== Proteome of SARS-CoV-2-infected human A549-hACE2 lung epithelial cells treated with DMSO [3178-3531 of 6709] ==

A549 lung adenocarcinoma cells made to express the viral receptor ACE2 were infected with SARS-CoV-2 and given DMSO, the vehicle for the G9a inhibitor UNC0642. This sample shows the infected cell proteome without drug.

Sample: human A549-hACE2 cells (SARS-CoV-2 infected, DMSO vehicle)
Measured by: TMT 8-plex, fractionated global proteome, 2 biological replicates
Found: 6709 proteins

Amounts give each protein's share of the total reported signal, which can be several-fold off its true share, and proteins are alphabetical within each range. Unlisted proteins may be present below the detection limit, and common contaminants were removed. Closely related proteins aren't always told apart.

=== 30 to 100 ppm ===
Alanine--tRNA ligase, mitochondrial (AARS2); ATP-dependent translocase ABCB1 (ABCB1); ATP-binding cassette sub-family B member 10, mitochondrial (ABCB10); Iron-sulfur clusters transporter ABCB7, mitochondrial (ABCB7); Broad substrate specificity ATP-binding cassette transporter ABCG2 (ABCG2); Arf-GAP with coiled-coil, ANK repeat and PH domain-containing protein 2 (ACAP2); Acyl-coenzyme A thioesterase 13 (ACOT13); Adenosine deaminase (ADA); Adhesion G-protein coupled receptor G1 (ADGRG1); Adenylate kinase 4, mitochondrial (AK4); A-kinase anchor protein 10, mitochondrial (AKAP10); Aflatoxin B1 aldehyde reductase member 2 (AKR7A2); Chitobiosyldiphosphodolichol beta-mannosyltransferase (ALG1); RNA demethylase ALKBH5 (ALKBH5); ALX homeobox protein 1 (ALX1); Ankyrin repeat domain-containing protein 17 (ANKRD17); Anoctamin-6 (ANO6); AP-1 complex subunit gamma-like 2 (AP1G2); AP-3 complex subunit sigma-1 (AP3S1); AP-4 complex subunit epsilon-1 (AP4E1); Arf-GAP with Rho-GAP domain, ANK repeat and PH domain-containing protein 1 (ARAP1); ADP-ribosylation factor 6 (ARF6); Rho GTPase-activating protein 5 (ARHGAP5); Rho guanine nucleotide exchange factor 12 (ARHGEF12); ADP-ribosylation factor-like protein 2 (ARL2); Armadillo repeat-containing protein 8 (ARMC8); Acid ceramidase (ASAH1); Activating signal cointegrator 1 complex subunit 1 (ASCC1); Argininosuccinate synthase (ASS1).
Autophagy-related protein 16-1 (ATG16L1); Autophagy-related protein 2 homolog B (ATG2B); Serine-protein kinase ATM (ATM); Copper transport protein ATOX1 (ATOX1); ATP synthase F(1) complex subunit delta, mitochondrial (ATP5F1D); ATP synthase F(1) complex subunit epsilon, mitochondrial (ATP5F1E); V-type proton ATPase subunit G 1 (ATP6V1G1); Beta-1,4-galactosyltransferase 1 (B4GALT1); Dehydrogenase/reductase SDR family member 6 (BDH2); Beclin-1 (BECN1); BolA-like protein 3 (BOLA3); Serine hydrolase BPHL (BPHL); Lys-63-specific deubiquitinase BRCC36 (BRCC3); Bromodomain-containing protein 2 (BRD2); Protein BUD31 homolog (BUD31); Ester hydrolase C11orf54 (C11orf54); Uncharacterized protein C11orf98 (C11orf98); Protein C10 (C12orf57); Caspase-3 (CASP3); Cytosolic arginine sensor for mTORC1 subunit 2 (CASTOR2); Core-binding factor subunit beta (CBFB); Carbonyl reductase [NADPH] 3 (CBR3); Coiled-coil domain-containing protein 12 (CCDC12); Coiled-coil domain-containing protein 25 (CCDC25); Cyclin-H (CCNH); CD99 antigen-like protein 2 (CD99L2); Cdc42 effector protein 4 (CDC42EP4); CDKN2AIP N-terminal-like protein (CDKN2AIPNL); Phosphatidate cytidylyltransferase 2 (CDS2).
Centrosomal protein of 131 kDa (CEP131); Centrosomal protein of 97 kDa (CEP97); Cingulin (CGN); Inhibitor of nuclear factor kappa-B kinase subunit alpha (CHUK); Cyclin-dependent kinases regulatory subunit 1 (CKS1B); Chloride channel CLIC-like protein 1 (CLCC1); Lipid scramblase CLPTM1L (CLPTM1L); COX assembly mitochondrial protein homolog (CMC1); Cx9C motif-containing protein 4 (CMC4); C-Maf-inducing protein (CMIP); Metal transporter CNNM3 (CNNM3); Metal transporter CNNM4 (CNNM4); Cytochrome c oxidase assembly factor 3 homolog, mitochondrial (COA3); Conserved oligomeric Golgi complex subunit 2 (COG2); Conserved oligomeric Golgi complex subunit 8 (COG8); Coronin-7 (CORO7); Cytochrome c oxidase assembly protein COX20, mitochondrial (COX20); CTTNBP2 N-terminal-like protein (CTTNBP2NL); Protein CutA (CUTA); Copper homeostasis protein cutC homolog (CUTC); Cytochrome b5 (CYB5A); NADH-cytochrome b5 reductase 1 (CYB5R1); Cytochrome P450 20A1 (CYP20A1); Cytochrome P450 2S1 (CYP2S1); Disabled homolog 2 (DAB2); Acyl-CoA-binding protein (DBI); DDB1- and CUL4-associated factor 7 (DCAF7); DDB1- and CUL4-associated factor 8 (DCAF8); L-xylulose reductase (DCXR).
N(G),N(G)-dimethylarginine dimethylaminohydrolase 1 (DDAH1); Triacylglycerol hydrolase DDHD2 (DDHD2); Protein DDI1 homolog 2 (DDI2); Peroxisomal 2,4-dienoyl-CoA reductase [(3E)-enoyl-CoA-producing] (DECR2); Dehydrogenase/reductase SDR family member 7B (DHRS7B); 2-oxoadipate dehydrogenase complex component E1 (DHTKD1); Disks large-associated protein 4 (DLGAP4); DnaJ homolog subfamily B member 6 (DNAJB6); Diphthine--ammonia ligase (DPH6); Dipeptidyl peptidase 9 (DPP9); Protein Dr1 (DR1); tRNA-dihydrouridine(47) synthase [NAD(P)(+)]-like (DUS3L); Dual specificity protein phosphatase 12 (DUSP12); Enhancer of mRNA-decapping protein 3 (EDC3); Polycomb protein EED (EED); Elongator complex protein 3 (ELP3); Endonuclease domain-containing 1 protein (ENDOD1); Bifunctional epoxide hydrolase 2 (EPHX2); Epsin-2 (EPN2); 3'-5' exoribonuclease 1 (ERI1); Electron transfer flavoprotein-ubiquinone oxidoreductase, mitochondrial (ETFDH); Envoplakin (EVPL); Exosome complex component RRP45 (EXOSC9); Serine protease FAM111B (FAM111B); Ketosamine-3-kinase (FN3KRP); Protein farnesyltransferase subunit beta (FNTB); Protein FRG1 (FRG1); GA-binding protein alpha chain (GABPA); Large ribosomal subunit protein mL64 (GADD45GIP1).
GRIP and coiled-coil domain-containing protein 1 (GCC1); Glycine cleavage system H protein, mitochondrial (GCSH); Golgi to ER traffic protein 4 homolog (GET4); Geranylgeranyl pyrophosphate synthase (GGPS1); DNA replication complex GINS protein PSF1 (GINS1); DNA replication complex GINS protein SLD5 (GINS4); ARF GTPase-activating protein GIT2 (GIT2); Alpha-galactosidase A (GLA); Glycolipid transfer protein (GLTP); Guanine nucleotide-binding protein subunit beta-like protein 1 (GNB1L); Golgin subfamily A member 7 (GOLGA7); Protein GOLM2 (GOLM2); Golgi SNAP receptor complex member 1 (GOSR1); G patch domain-containing protein 4 (GPATCH4); Probable glutathione peroxidase 8 (GPX8); Glycogen synthase kinase-3 beta (GSK3B); General transcription factor IIF subunit 1 (GTF2F1); PTB domain-containing engulfment adapter protein 1 (GULP1); Very-long-chain (3R)-3-hydroxyacyl-CoA dehydratase 2 (HACD2); 2-hydroxyacyl-CoA lyase 1 (HACL1); 5'-deoxynucleotidase HDDC2 (HDDC2); HEAT repeat-containing protein 3 (HEATR3); Protein HGH1 homolog (HGH1); Adenosine 5'-monophosphoramidase HINT3 (HINT3); Huntingtin-interacting protein 1-related protein (HIP1R); Non-histone chromosomal protein HMG-17 (HMGN2); BLOC-2 complex member HPS3 (HPS3); Immortalization up-regulated protein (IMUP); Interferon regulatory factor 3 (IRF3).
E3 ubiquitin-protein ligase Itchy homolog (ITCH); Influenza virus NS1A-binding protein (IVNS1ABP); 3-ketodihydrosphingosine reductase (KDSR); Kinesin-like protein KIF2C (KIF2C); Kinesin light chain 4 (KLC4); KRR1 small subunit processome component homolog (KRR1); Keratin, type I cytoskeletal 19 (KRT19); Ragulator complex protein LAMTOR2 (LAMTOR2); Lipid droplet-associated hydrolase (LDAH); Phospholysine phosphohistidine inorganic pyrophosphate phosphatase (LHPP); Lethal(2) giant larvae protein homolog 1 (LLGL1); Leucine-rich repeat and WD repeat-containing protein 1 (LRWD1); Protein LTV1 homolog (LTV1); Leucine zipper transcription factor-like protein 1 (LZTFL1); MAP kinase-activating death domain protein (MADD); Melanoma-associated antigen D1 (MAGED1); Mitogen-activated protein kinase kinase kinase 7 (MAP3K7); Mitogen-activated protein kinase kinase kinase kinase 4 (MAP4K4); MAP7 domain-containing protein 3 (MAP7D3); Microtubule-associated protein RP/EB family member 2 (MAPRE2); Membrane-bound acylglycerophosphatidylinositol O-acyltransferase MBOAT7 (MBOAT7); Germinal-center associated nuclear protein (MCM3AP); Mapk-regulated corepressor-interacting protein 1 (MCRIP1); Mediator of DNA damage checkpoint protein 1 (MDC1); NADP-dependent malic enzyme, mitochondrial (ME3); 7SK snRNA methylphosphate capping enzyme (MEPCE); Hepatocyte growth factor receptor (MET); Methyltransferase-like 26 (METTL26); Mid1-interacting protein 1 (MID1IP1).
MIF4G domain-containing protein (MIF4GD); Large ribosomal subunit protein uL10m (MRPL10); Large ribosomal subunit protein bL17m (MRPL17); Large ribosomal subunit protein uL22m (MRPL22); Large ribosomal subunit protein uL4m (MRPL4); Large ribosomal subunit protein mL43 (MRPL43); Large ribosomal subunit protein bL9m (MRPL9); Small ribosomal subunit protein bS16m (MRPS16); Small ribosomal subunit protein mS40 (MRPS18B); Small ribosomal subunit protein bS21m (MRPS21); Small ribosomal subunit protein mS25 (MRPS25); Mitochondrial peptide methionine sulfoxide reductase (MSRA); Translation initiation factor IF-2, mitochondrial (MTIF2); N-alpha-acetyltransferase 30 (NAA30); Nucleus accumbens-associated protein 1 (NACC1); Neuron navigator 1 (NAV1); NADH dehydrogenase [ubiquinone] 1 beta subcomplex subunit 3 (NDUFB3); NADH dehydrogenase [ubiquinone] 1 beta subcomplex subunit 5, mitochondrial (NDUFB5); NADH dehydrogenase [ubiquinone] iron-sulfur protein 7, mitochondrial (NDUFS7); Nectin-2 (NECTIN2); E3 ubiquitin-protein ligase NEDD4 (NEDD4); Neogenin (NEO1); Nuclear factor 1 C-type (NFIC); NHS-like protein 3 (NHSL3); 60S ribosome subunit biogenesis protein NIP7 homolog (NIP7); Protein NipSnap homolog 3A (NIPSNAP3A); Notchless protein homolog 1 (NLE1); Nitric oxide-associated protein 1 (NOA1); Polynucleotide 5'-hydroxyl-kinase NOL9 (NOL9).
RNA-binding protein Nova-1 (NOVA1); Probable aminopeptidase NPEPL1 (NPEPL1); Neuroplastin (NPTN); Ribosome biogenesis protein NSA2 homolog (NSA2); Nuclear speckle splicing regulatory protein 1 (NSRP1); 5'-nucleotidase (NT5E); NEDD8 ultimate buster 1 (NUB1); Tudor-interacting repair regulator protein (NUDT16L1); Bis(5'-nucleosyl)-tetraphosphatase [asymmetrical] (NUDT2); Numb-like protein (NUMBL); 2'-5'-oligoadenylate synthase 1 (OAS1); Prolyl 3-hydroxylase OGFOD1 (OGFOD1); Oxysterol-binding protein-related protein 1 (OSBPL1A); Oxysterol-binding protein-related protein 3 (OSBPL3); Oncostatin-M-specific receptor subunit beta (OSMR); Ubiquitin thioesterase otulin (OTULIN); Pre-mRNA cleavage complex 2 protein Pcf11 (PCF11); mRNA (2'-O-methyladenosine-N(6)-)-methyltransferase (PCIF1); Programmed cell death protein 4 (PDCD4); Dual specificity calcium/calmodulin-dependent 3',5'-cyclic nucleotide phosphodiesterase 1C (PDE1C); Peroxisomal trans-2-enoyl-CoA reductase (PECR); Geranylgeranyl transferase type-1 subunit beta (PGGT1B); Polyhomeotic-like protein 2 (PHC2); Type 1 phosphatidylinositol 4,5-bisphosphate 4-phosphatase (PIP4P1); Membrane-associated phosphatidylinositol transfer protein 1 (PITPNM1); Putative phospholipase B-like 2 (PLBD2); Pleckstrin homology domain-containing family A member 5 (PLEKHA5); DNA polymerase epsilon catalytic subunit A (POLE); DNA-directed RNA polymerase I subunit RPA2 (POLR1B).
DNA-directed RNA polymerase I subunit RPA34 (POLR1G); DNA-directed RNA polymerase II subunit RPB3 (POLR2C); DNA-directed RNA polymerase III subunit RPC4 (POLR3D); Peptidyl-prolyl cis-trans isomerase-like 3 (PPIL3); Serine/threonine-protein phosphatase 6 regulatory subunit 1 (PPP6R1); Palmitoyl-protein thioesterase 1 (PPT1); Proline-rich protein PRCC (PRCC); Guanine nucleotide-exchange factor SEC12 (PREB); Major prion protein (PRNP); Proline and serine-rich protein 2 (PROSER2); Pre-mRNA-splicing factor 38A (PRPF38A); Receptor-type tyrosine-protein phosphatase mu (PTPRM); Pumilio homolog 2 (PUM2); Transcriptional activator protein Pur-alpha (PURA); Pyrroline-5-carboxylate reductase 1, mitochondrial (PYCR1); Pyrroline-5-carboxylate reductase 3 (PYCR3); Transcriptional regulator QRICH1 (QRICH1); Rab11 family-interacting protein 1 (RAB11FIP1); Ras-related protein Rab-31 (RAB31); Ras-related protein Rab-5B (RAB5B); Rab GTPase-binding effector protein 2 (RABEP2); Ran-binding protein 9 (RANBP9); Rap guanine nucleotide exchange factor 6 (RAPGEF6); Ras association domain-containing protein 2 (RASSF2); Serine hydrolase RBBP9 (RBBP9); RNA-binding protein 34 (RBM34); RNA-binding protein 5 (RBM5); RNA-binding protein 7 (RBM7); RNA-binding protein with multiple splicing (RBPMS).
E3 ubiquitin-protein ligase RBX1 (RBX1); RCC1-like G exchanging factor-like protein (RCC1L); RalBP1-associated Eps domain-containing protein 1 (REPS1); Man(5)GlcNAc(2)-PP-dolichol translocation protein RFT1 (RFT1); RanBP2-like and GRIP domain-containing protein 3 (RGPD3/RGPD4); GTP-binding protein Rheb (RHEB); Rho-related GTP-binding protein RhoF (RHOF); Mitochondrial Rho GTPase 1 (RHOT1); Regulator of microtubule dynamics protein 3 (RMDN3); E3 ubiquitin-protein ligase RNF114 (RNF114); RNA-binding protein with serine-rich domain 1 (RNPS1); Large ribosomal subunit protein eL29 (RPL29); Ribonuclease P protein subunit p38 (RPP38); Regulation of nuclear pre-mRNA domain-containing protein 1A (RPRD1A); Small ribosomal subunit protein uS14 (RPS29); Small ribosomal subunit protein eS4, Y isoform 1 (RPS4Y1); Remodeling and spacing factor 1 (RSF1); NAD(P)H oxidoreductase RTN4IP1, mitochondrial (RTN4IP1); Protein S100-A16 (S100A16); NAD(+) hydrolase SARM1 (SARM1); Splicing factor, arginine/serine-rich 19 (SCAF1); SR-related and CTD-associated factor 4 (SCAF4); Syndecan-1 (SDC1); Protein transport protein Sec24D (SEC24D); Selenoprotein F (SELENOF); Neutral amino acid transporter A (SLC1A4); Solute carrier family 22 member 3 (SLC22A3); Mitochondrial carnitine/acylcarnitine carrier protein (SLC25A20); Adenosine 3'-phospho 5'-phosphosulfate transporter 1 (SLC35B2).
Sodium-coupled neutral amino acid symporter 1 (SLC38A1); Sarcolemmal membrane-associated protein (SLMAP); SWI/SNF-related matrix-associated actin-dependent regulator of chromatin subfamily D member 2 (SMARCD2); Sphingomyelin phosphodiesterase 4 (SMPD4); Vacuolar-sorting protein SNF8 (SNF8); U1 small nuclear ribonucleoprotein C (SNRPC); Sorting nexin-17 (SNX17); Transcription factor Sp1 (SP1); Spastin (SPAST); SPRY domain-containing protein 4 (SPRYD4); Helicase SRCAP (SRCAP); SLIT-ROBO Rho GTPase-activating protein 2 (SRGAP2/SRGAP2B); Signal transducing adapter molecule 2 (STAM2); Syntaxin-7 (STX7); Syntaxin-8 (STX8); Small ubiquitin-related modifier 2 (SUMO2); SUN domain-containing protein 1 (SUN1); Transforming acidic coiled-coil-containing protein 3 (TACC3); Translational activator of cytochrome c oxidase 1 (TACO1); Antigen peptide transporter 2 (TAP2); Tax1-binding protein 3 (TAX1BP3); TBC1 domain family member 10B (TBC1D10B); Transcription elongation factor A protein-like 4 (TCEAL4); Tudor domain-containing protein 7 (TDRD7); Calcineurin B homologous protein 3 (TESC); Threonine synthase-like 1 (THNSL1); Mitochondrial import inner membrane translocase subunit Tim8 A (TIMM8A); Transmembrane emp24 domain-containing protein 1 (TMED1); Transmembrane protein 205 (TMEM205).
Cell cycle control protein 50A (TMEM30A); Transmembrane protein 33 (TMEM33); Trinucleotide repeat-containing gene 6B protein (TNRC6B); Target of Myb1 membrane trafficking protein (TOM1); Torsin-3A (TOR3A); Apoptosis-stimulating of p53 protein 2 (TP53BP2); Trafficking protein particle complex subunit 4 (TRAPPC4); E3 ubiquitin-protein ligase TRIM21 (TRIM21); Multifunctional methyltransferase subunit TRM112-like protein (TRMT112); tRNA (adenine(58)-N(1))-methyltransferase catalytic subunit TRMT61A (TRMT61A); TSC22 domain family protein 2 (TSC22D2); TELO2-interacting protein 1 homolog (TTI1); Thioredoxin domain-containing protein 9 (TXNDC9); Thioredoxin reductase 2, mitochondrial (TXNRD2); Ubiquitin-conjugating enzyme E2 S (UBE2S); Ubiquitin-conjugating enzyme E2 variant 2 (UBE2V2); UBX domain-containing protein 1 (UBXN1); UBX domain-containing protein 7 (UBXN7); E3 ubiquitin-protein ligase UHRF2 (UHRF2); Ubiquitin carboxyl-terminal hydrolase 11 (USP11); Vascular endothelial zinc finger 1 (VEZF1); Spermatogenesis-defective protein 39 homolog (VIPAS39); Intermembrane lipid transfer protein VPS13A (VPS13A); WD repeat-containing protein 18 (WDR18); WD repeat-containing protein 46 (WDR46); WD repeat-containing protein 74 (WDR74); Methylosome protein WDR77 (WDR77); YTH domain-containing protein 1 (YTHDC1); Zinc finger CCCH domain-containing protein 13 (ZC3H13).
Zinc finger CCCH domain-containing protein 7B (ZC3H7B); Palmitoyltransferase ZDHHC5 (ZDHHC5); E3 ubiquitin-protein ligase ZFP91 (ZFP91); Zinc finger FYVE domain-containing protein 16 (ZFYVE16); Abscission/NoCut checkpoint regulator (ZFYVE19); Zinc-regulated GTPase metalloprotein activator 1A (ZNG1A/ZNG1E/ZNG1C/…).